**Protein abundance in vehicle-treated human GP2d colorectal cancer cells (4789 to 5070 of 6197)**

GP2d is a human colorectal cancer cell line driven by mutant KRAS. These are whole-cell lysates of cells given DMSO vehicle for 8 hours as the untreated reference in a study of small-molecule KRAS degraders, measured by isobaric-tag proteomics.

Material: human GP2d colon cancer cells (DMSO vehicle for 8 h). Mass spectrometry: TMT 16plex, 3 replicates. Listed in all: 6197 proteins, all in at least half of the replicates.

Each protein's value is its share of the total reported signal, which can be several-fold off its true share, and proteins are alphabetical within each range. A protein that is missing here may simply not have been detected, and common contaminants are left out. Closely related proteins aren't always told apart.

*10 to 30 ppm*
Acylphosphatase-2 (ACYP2); Adenosine deaminase (ADA); Disintegrin and metalloproteinase domain-containing protein 17 (ADAM17); AF4/FMR2 family member 4 (AFF4); Agrin (AGRN); Adenosylhomocysteinase 3 (AHCYL2); Aldo-keto reductase family 1 member C2 (AKR1C2); Proline-rich AKT1 substrate 1 (AKT1S1); AP-1 complex subunit sigma-2 (AP1S2); Aprataxin (APTX); Rho GTPase-activating protein 4 (ARHGAP4); Rho GTPase-activating protein 8 (ARHGAP8); Rho guanine nucleotide exchange factor 10-like protein (ARHGEF10L); Rho guanine nucleotide exchange factor 18 (ARHGEF18); ADP-ribosylation factor-like protein 4C (ARL4C); ADP-ribosylation factor-like protein 8A (ARL8A); ATPase family AAA domain-containing protein 2B (ATAD2B); Phospholipid-transporting ATPase IF (ATP11B); Copper-transporting ATPase 2 (ATP7B); Attractin (ATRN); Beta-1,4-galactosyltransferase 1 (B4GALT1); Bcl-2 homologous antagonist/killer (BAK1); Ubiquitin carboxyl-terminal hydrolase BAP1 (BAP1); B-cell receptor-associated protein 29 (BCAP29).
Dehydrogenase/reductase SDR family member 6 (BDH2); BET1 homolog (BET1); Baculoviral IAP repeat-containing protein 2 (BIRC2); Vesicle transport protein SEC20 (BNIP1); Golgi-resident adenosine 3',5'-bisphosphate 3'-phosphatase (BPNT2); Bromodomain-containing protein 7 (BRD7); Phospholipid transfer protein C2CD2L (C2CD2L); Uncharacterized protein C6orf132 (C6orf132); Guanine nucleotide exchange factor C9orf72 (C9orf72); Carbonic anhydrase 12 (CA12); Calcium/calmodulin-dependent protein kinase type 1D (CAMK1D); Calpain-15 (CAPN15); Carbonyl reductase [NADPH] 3 (CBR3); Coiled-coil domain-containing protein 90B, mitochondrial (CCDC90B); Cyclin-Y (CCNY); Complement decay-accelerating factor (CD55); Anaphase-promoting complex subunit CDC26 (CDC26); Centrosomal protein of 135 kDa (CEP135); Centrosomal protein of 192 kDa (CEP192); CGG triplet repeat-binding protein 1 (CGGBP1); Choline dehydrogenase, mitochondrial (CHDH); Probable cytosolic iron-sulfur protein assembly protein CIAO1 (CIAO1); Cytosolic iron-sulfur assembly component 2B (CIAO2B); CLK4-associating serine/arginine rich protein (CLASRP).
H(+)/Cl(-) exchange transporter 3 (CLCN3); Dual specificity protein kinase CLK1 (CLK1); Battenin (CLN3); Cytochrome c oxidase assembly factor 4 homolog, mitochondrial (COA4); COMM domain-containing protein 2 (COMMD2); COMM domain-containing protein 3 (COMMD3); COMM domain-containing protein 6 (COMMD6); COP9 signalosome complex subunit 7b (COPS7B); Ubiquinone biosynthesis monooxygenase COQ6, mitochondrial (COQ6); Cleavage and polyadenylation specificity factor subunit 4 (CPSF4); Protein cereblon (CRBN); Cystatin-C (CST3); Carboxy-terminal domain RNA polymerase II polypeptide A small phosphatase 1 (CTDSP1); Protein CUSTOS (CUSTOS); Copper homeostasis protein cutC homolog (CUTC); Cytohesin-2 (CYTH2/CYTH3/CYTH1); Diacylglycerol lipase-beta (DAGLB); Death-associated protein 1 (DAP); DDB1- and CUL4-associated factor 16 (DCAF16); Dynactin subunit 5 (DCTN5); DENN domain-containing protein 2D (DENND2D); Disks large homolog 5 (DLG5); Distal membrane-arm assembly complex protein 1 (DMAC1); Dolichyldiphosphatase 1 (DOLPP1).
UDP-N-acetylglucosamine--dolichyl-phosphate N-acetylglucosaminephosphotransferase (DPAGT1); tRNA-uridine aminocarboxypropyltransferase 1 (DTWD1); Segment polarity protein dishevelled homolog DVL-2 (DVL2); Segment polarity protein dishevelled homolog DVL-3 (DVL3); Transcription factor E2F4 (E2F4); ELL-associated factor 1 (EAF1); Endosome-associated-trafficking regulator 1 (ENTR1); Epoxide hydrolase 4 (EPHX4); ERI1 exoribonuclease 3 (ERI3); Protein FAM133B (FAM133B/FAM133A); Protein FAM168A (FAM168A); Tumor necrosis factor receptor superfamily member 6 (FAS); F-box/LRR-repeat protein 6 (FBXL6); Fidgetin-like protein 1 (FIGNL1); FIGNL1-interacting regulator of recombination and mitosis (FIRRM); Gamma-aminobutyric acid receptor-associated protein (GABARAP/GABARAPL1); Ganglioside-induced differentiation-associated protein 2 (GDAP2); Vitamin K-dependent gamma-carboxylase (GGCX); Guanine nucleotide-binding protein G(I)/G(S)/G(O) subunit gamma-5 (GNG5); Golgin subfamily A member 7 (GOLGA7); Protein GPR107 (GPR107); Growth hormone-regulated TBC protein 1 (GRTP1); Histone H1.0 (H1-0); HAUS augmin-like complex subunit 1 (HAUS1).
HAUS augmin-like complex subunit 2 (HAUS2); HCLS1-associated protein X-1 (HAX1); HIG1 domain family member 2A, mitochondrial (HIGD2A); Holliday junction recognition protein (HJURP); High mobility group protein 20A (HMG20A); Heparan sulfate glucosamine 3-O-sulfotransferase 6 (HS3ST6/HS3ST3B1/HS3ST3A1/…); Heat shock 70 kDa protein 1-like (HSPA1L); Inhibitor of nuclear factor kappa-B kinase-interacting protein (IKBIP); Interleukin-33 (IL33); SOSS complex subunit C (INIP); Protein jagged-1 (JAG1); Protein jagunal homolog 1 (JAGN1); Transcription factor JunB (JUNB); Lysine-specific demethylase 5C (KDM5C); Protein KHNYN (KHNYN); Kinase D-interacting substrate of 220 kDa (KIDINS220); Kinesin-like protein KIF14 (KIF14); Krueppel-like factor 13 (KLF13); Killer cell lectin-like receptor subfamily G member 2 (KLRG2); Ragulator complex protein LAMTOR4 (LAMTOR4); Ragulator complex protein LAMTOR5 (LAMTOR5); Galectin-related protein (LGALSL); Phospholysine phosphohistidine inorganic pyrophosphate phosphatase (LHPP); LIM and calponin homology domains-containing protein 1 (LIMCH1).
Hormone-sensitive lipase (LIPE); Lipase maturation factor 2 (LMF2); Phosphatidate phosphatase LPIN1 (LPIN1); LysM and putative peptidoglycan-binding domain-containing protein 2 (LYSMD2/LYSMD1); Macoilin (MACO1); ADP-ribose glycohydrolase MACROD1 (MACROD1); Mastermind-like protein 1 (MAML1); Mannosyl-oligosaccharide 1,2-alpha-mannosidase IA (MAN1A1); Microtubule-associated protein 1 light chain 3 beta (MAP1LC3B/MAP1LC3B2/MAP1LC3A); E3 ubiquitin-protein ligase MARCHF5 (MARCHF5); Mitochondrial dynamics protein MIEF1 (MIEF1); MLX-interacting protein (MLXIP); Malonyl-CoA decarboxylase, mitochondrial (MLYCD); MOB kinase activator 2 (MOB2); Molybdopterin synthase catalytic subunit (MOCS2); Mpv17-like protein 2 (MPV17L2); Large ribosomal subunit protein uL14m (MRPL14); Large ribosomal subunit protein uL22m (MRPL22); Large ribosomal subunit protein uL23m (MRPL23); Large ribosomal subunit protein bL34m (MRPL34); Large ribosomal subunit protein mL52 (MRPL52); Small ribosomal subunit protein mS33 (MRPS33); Microtubule cross-linking factor 2 (MTCL2); Mitochondrial fission regulator 1 (MTFR1).
Methylenetetrahydrofolate reductase (NADPH) (MTHFR); Myotubularin (MTM1); E3 ubiquitin-protein ligase MYCBP2 (MYCBP2); Myosin-11 (MYH11); Unconventional myosin-X (MYO10); H/ACA ribonucleoprotein complex non-core subunit NAF1 (NAF1); Nuclear receptor coactivator 6 (NCOA6); NADH dehydrogenase [ubiquinone] 1 beta subcomplex subunit 1 (NDUFB1); E3 ubiquitin-protein ligase NEDD4-like (NEDD4L); Peptide-N(4)-(N-acetyl-beta-glucosaminyl)asparagine amidase (NGLY1); NHS-like protein 1 (NHSL1); Nitric oxide-associated protein 1 (NOA1); Probable aminopeptidase NPEPL1 (NPEPL1); GATOR1 complex protein NPRL3 (NPRL3); Nuclear receptor 2C2-associated protein (NR2C2AP); 7-methylguanosine phosphate-specific 5'-nucleotidase (NT5C3B); Endonuclease III-like protein 1 (NTHL1); Origin recognition complex subunit 1 (ORC1); tRNA N6-adenosine threonylcarbamoyltransferase, mitochondrial (OSGEPL1); Poly [ADP-ribose] polymerase 2 (PARP2); [Pyruvate dehydrogenase (acetyl-transferring)] kinase isozyme 2, mitochondrial (PDK2); Peroxisomal ATPase PEX1 (PEX1); Peroxisomal membrane protein PEX16 (PEX16); 6-phosphofructo-2-kinase/fructose-2,6-bisphosphatase 3 (PFKFB3).
Polyhomeotic-like protein 3 (PHC3); Lysine-specific demethylase PHF2 (PHF2); Phosphatidylinositol 5-phosphate 4-kinase type-2 beta (PIP4K2B); Phosphatidylinositol 4-phosphate 5-kinase type-1 alpha (PIP5K1A); Putative phospholipase B-like 2 (PLBD2); Pleckstrin homology domain-containing family A member 2 (PLEKHA2); Pleckstrin homology domain-containing family G member 3 (PLEKHG3); Perilipin-2 (PLIN2); GDP-fucose protein O-fucosyltransferase 2 (POFUT2); DNA polymerase epsilon subunit 4 (POLE4); DNA-directed RNA polymerase II subunit RPB4 (POLR2D); DNA-directed RNA polymerase II subunit RPB9 (POLR2I); Ribonuclease P protein subunit p20 (POP7); Periplakin (PPL); Protein phosphatase 1F (PPM1F); Serine/threonine-protein phosphatase 2A 55 kDa regulatory subunit B delta isoform (PPP2R2D); cAMP-dependent protein kinase catalytic subunit alpha (PRKACA); Prominin-1 (PROM1); Proline-rich protein 5 (PRR5); Tyrosine-protein phosphatase non-receptor type 6 (PTPN6); Glutamine and serine-rich protein 1 (QSER1); Rab11 family-interacting protein 4 (RAB11FIP4); Ras-related protein Rab-19 (RAB19); Prenylated Rab acceptor protein 1 (RABAC1).
Guanine nucleotide exchange factor MSS4 (RABIF); Ran guanine nucleotide release factor (RANGRF); Ras GTPase-activating protein 2 (RASA2); RanBP-type and C3HC4-type zinc finger-containing protein 1 (RBCK1); Rho-related GTP-binding protein RhoF (RHOF); Antiviral innate immune response receptor RIG-I (RIGI); Serine/threonine-protein kinase RIO3 (RIOK3); Ribosomal oxygenase 1 (RIOX1); E3 ubiquitin ligase RNF121 (RNF121); Ribonuclease P protein subunit p14 (RPP14); Retinoic acid receptor RXR-beta (RXRB); Lathosterol oxidase (SC5D); Secretory carrier-associated membrane protein 4 (SCAMP4); Succinate dehydrogenase assembly factor 3, mitochondrial (SDHAF3); Succinate dehydrogenase [ubiquinone] cytochrome b small subunit, mitochondrial (SDHD); Selenoprotein S (SELENOS); Serine incorporator 1 (SERINC1); Vesicle transport protein SFT2C (SFT2D3); SH3 domain-binding protein 4 (SH3BP4); Endophilin-B2 (SH3GLB2); SHC-transforming protein 1 (SHC1); E3 ubiquitin-protein ligase SHPRH (SHPRH); Single Ig IL-1-related receptor (SIGIRR); Sigma non-opioid intracellular receptor 1 (SIGMAR1).
Mitochondrial basic amino acids transporter (SLC25A29); Solute carrier family 2, facilitated glucose transporter member 1 (SLC2A1); Zinc transporter 7 (SLC30A7); High affinity copper uptake protein 1 (SLC31A1); Acetyl-coenzyme A transporter 1 (SLC33A1); Cystine/glutamate transporter (SLC7A11); Solute carrier organic anion transporter family member 4A1 (SLCO4A1); Sarcolemmal membrane-associated protein (SLMAP); SWI/SNF-related matrix-associated actin-dependent regulator of chromatin subfamily A-like protein 1 (SMARCAL1); Small integral membrane protein 15 (SMIM15); N-lysine methyltransferase SMYD2 (SMYD2); Protein-lysine N-trimethyltransferase SMYD5 (SMYD5); Transcription factor Sp3 (SP3); Protein SREK1IP1 (SREK1IP1); SRSF protein kinase 2 (SRPK2); Syntaxin-17 (STX17); Formylglycine-generating enzyme (SUMF1); Synaptojanin-2-binding protein (SYNJ2BP); RISC-loading complex subunit TARBP2 (TARBP2); Deoxyribonuclease TATDN1 (TATDN1); Tax1-binding protein 1 (TAX1BP1); Tax1-binding protein 3 (TAX1BP3); T-box transcription factor TBX3 (TBX3); Transcription elongation factor A protein 3 (TCEA3).
Transcription factor 12 (TCF12); Transcription factor E2-alpha (TCF3); Transcription elongation factor, mitochondrial (TEFM); Telomeric repeat-binding factor 2 (TERF2); Alpha-globin transcription factor CP2 (TFCP2); Acyl-coenzyme A thioesterase THEM4 (THEM4); Mitochondrial import inner membrane translocase subunit Tim8 A (TIMM8A); Transmembrane protein 131 (TMEM131); Transmembrane protein 237 (TMEM237); Transmembrane protein 59 (TMEM59); DGAT1/2-independent enzyme synthesizing storage lipids (TMEM68); Tumor necrosis factor alpha-induced protein 8 (TNFAIP8); Poly [ADP-ribose] polymerase tankyrase-1 (TNKS); Tripeptidyl-peptidase 1 (TPP1); Trafficking protein particle complex subunit 2B (TRAPPC2B/TRAPPC2); E3 ubiquitin-protein ligase TRIM47 (TRIM47); E3 ubiquitin-protein ligase TRIM65 (TRIM65); Tuberin (TSC2); Tetraspanin-14 (TSPAN14); Tetratricopeptide repeat protein 33 (TTC33); Dual specificity protein kinase TTK (TTK); Protein tweety homolog 3 (TTYH3); Golgi apparatus membrane protein TVP23 homolog C (TVP23C/TVP23B); Ubiquitin-conjugating enzyme E2 D1 (UBE2D1/UBE2D4).
Ubiquitin-conjugating enzyme E2 variant 1 (UBE2V1); E3 ubiquitin-protein ligase UBR3 (UBR3); Serine/threonine-protein kinase ULK3 (ULK3); Transcription cofactor vestigial-like protein 4 (VGLL4); Vacuolar ATPase assembly protein VMA12 (VMA12); Vacuolar ATPase assembly integral membrane protein VMA21 (VMA21); Vacuole membrane protein 1 (VMP1); Vam6/Vps39-like protein (VPS39); Serine/threonine-protein kinase VRK2 (VRK2); Actin nucleation-promoting factor WASL (WASL); NEDD4-like E3 ubiquitin-protein ligase WWP2 (WWP2); Zinc finger CCCH domain-containing protein 8 (ZC3H8); AN1-type zinc finger protein 6 (ZFAND6); mRNA decay activator protein ZFP36L1 (ZFP36L1); Zinc finger protein 280D (ZNF280D); Zinc finger protein 592 (ZNF592); Zinc finger protein 609 (ZNF609); Protein zyg-11 homolog B (ZYG11B).